# TG 64:3

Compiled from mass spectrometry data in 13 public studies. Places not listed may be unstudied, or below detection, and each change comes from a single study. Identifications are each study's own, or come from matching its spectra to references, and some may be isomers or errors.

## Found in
blood plasma (Homo sapiens) [4 studies]
K562 cells (Homo sapiens) [1 study]
22Rv1 cells (Homo sapiens) [1 study]
HCT116 cells (Homo sapiens) [1 study]
HEK293T cells (Homo sapiens) [1 study]
blood serum (Homo sapiens) [1 study]
Hep3B cells (Homo sapiens) [1 study]
lung airways (Mus musculus) [1 study]
heart (Mus musculus) [1 study]
inguinal adipose tissue (Mus musculus) [1 study]
perigonadal adipose tissue (Mus musculus) [1 study]
blood plasma (Rattus norvegicus) [1 study]

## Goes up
blood plasma of healthy adults in a meal-challenge crossover study | GLA-rich borage oil meal vs control fat meal, both at 2 h | 7.4-fold (n=20)
blood plasma of healthy adults in a meal-challenge crossover study | GLA-rich borage oil meal vs control fat meal, both at 4 h | 5.5-fold (n=20)
blood plasma of healthy adults in a meal-challenge crossover study | 2 h after GLA-rich meal vs fasting baseline | 13-fold (n=22)
blood plasma of healthy adult volunteers | 2 h vs 0 h after a gamma-linolenic acid (borage oil) meal | 5.9-fold (n=22)
blood plasma of healthy adult volunteers | 4 h vs 0 h after a gamma-linolenic acid (borage oil) meal | 4.4-fold (n=22)
blood plasma of healthy adult volunteers | gamma-linolenic acid (borage oil) meal vs control-fat meal, 2 h after the meal | 5.9-fold (n=20)
blood plasma of healthy adult volunteers | gamma-linolenic acid (borage oil) meal vs control-fat meal, 4 h after the meal | 3.7-fold (n=20)
blood plasma of healthy adults | 2 h after GLA-rich borage oil meal vs before the meal | 3.3-fold (n=22)
blood plasma of healthy adults | 4 h after GLA-rich borage oil meal vs before the meal | 2.8-fold (n=22)
blood plasma of healthy adults | GLA-rich borage oil meal vs control fat meal, both 2 h after the meal | 2.8-fold (n=20)
blood plasma of healthy adults | GLA-rich borage oil meal vs control fat meal, both 4 h after the meal | 2.7-fold (n=20)
blood plasma of healthy adult volunteers | GLA fat meal (4 h) vs control fat meal (4 h) | 6.1-fold (n=20)
blood plasma of healthy adult volunteers | 2 h after GLA fat meal vs baseline | 16-fold (n=22)
blood plasma of healthy adult volunteers | 4 h after GLA fat meal vs baseline | 12-fold (n=22)
blood plasma of healthy adult humans | 2 h vs 0 h after gamma-linolenic acid fat meal | 11-fold (n=22)
blood plasma of healthy adult humans | 4 h vs 0 h after gamma-linolenic acid fat meal | 8.7-fold (n=22)
blood plasma of healthy adult humans | gamma-linolenic acid fat meal vs control fat meal, at 2 h | 13-fold (n=20)
blood plasma of healthy adult humans | gamma-linolenic acid fat meal vs control fat meal, at 4 h | 10-fold (n=20)
blood plasma of healthy adults | GLA-rich borage oil meal vs control fat meal, 2 h after the meal | 23-fold (n=20)
blood plasma of healthy adults | GLA-rich borage oil meal vs control fat meal, 4 h after the meal | 19-fold (n=20)
blood plasma of healthy adults | 2 h after GLA-rich borage oil meal vs before the meal | 30-fold (n=22)
blood plasma of healthy adults | 4 h after GLA-rich borage oil meal vs before the meal | 17-fold (n=22)
human HCT 116 colon carcinoma cells | outer layer of 3D spheroid vs 2D monolayer | 6.3-fold (n=4)
human Hep3B cells expressing wild-type PNPLA3 | oleic acid (24 h) vs basal medium, in wild-type PNPLA3 cells | 1.6-fold (n=12)
human K562 cells | 1000 nM methotrexate (24 h) vs vehicle | 2-fold (n=10)

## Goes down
microdissected lung airways of adult male BALB/c mice | house dust mite sensitization vs saline, filtered air | 1.7-fold (n=8)